Canis lupus YWHAE (Tyrosine 3-monooxygenase/tryptophan 5-monooxygenase activation protein epsilon)

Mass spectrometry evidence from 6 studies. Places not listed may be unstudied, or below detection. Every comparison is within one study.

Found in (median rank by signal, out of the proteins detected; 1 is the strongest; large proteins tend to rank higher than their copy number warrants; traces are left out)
SI-6 cells (Canis lupus familiaris with Influenza A virus) | no. 32 of 1300 (1 study)
MDCK cells (Canis lupus familiaris with Influenza A virus) | no. 36 of 1300 (1 study)
mammary tumor | no. 130 of 2000 (1 study)
cerebrospinal fluid | no. 490 of 1000 (1 study)

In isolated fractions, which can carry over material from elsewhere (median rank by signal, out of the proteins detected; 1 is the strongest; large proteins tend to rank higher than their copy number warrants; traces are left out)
distal colon, mucus | no. 76 of 3600 (1 study)
proximal colon, mucus | no. 84 of 3200 (1 study)
ileum, mucus | no. 90 of 3100 (1 study)
jejunum, mucus | no. 100 of 3500 (1 study)
duodenum, mucus | no. 120 of 3300 (1 study)
cecum, mucus | no. 130 of 2700 (1 study)
cerebrospinal fluid, extracellular vesicles | no. 150 of 1300 (1 study)
dog uterine stromal cells, extracellular vesicles | no. 300 of 2200 (1 study)

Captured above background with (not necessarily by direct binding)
streptavidin pull-downs of APEX2 proximity-labelled proteins from MDCK-II cells; Pals1-APEX2-EGFP with H2O2 (0 min) vs no-peroxide control: 4.9× (n=3)

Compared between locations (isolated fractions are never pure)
pooled cerebrospinal fluid from dogs; SEC fraction 3 (EV-enriched) vs intact CSF: 15× higher (n=3)
pooled cerebrospinal fluid from dogs; SEC fraction 3 vs SEC fraction 4: 4.5× higher (n=3)
pooled cerebrospinal fluid from dogs; SEC fraction 3 vs SEC fraction 5: 5× higher (n=3)